# Neurospora crassa Cell division control protein 3 (NCU08297) [V5IMG4]

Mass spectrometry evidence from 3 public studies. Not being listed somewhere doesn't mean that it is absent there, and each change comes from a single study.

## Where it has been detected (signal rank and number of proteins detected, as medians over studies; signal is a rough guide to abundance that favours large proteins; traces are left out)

  mycelium  rank 280 of 3600 (1 study)
  cultured cells  rank 300 of 3200 (2 studies, 260 to 330)
  conidia  rank 380 of 3600 (1 study)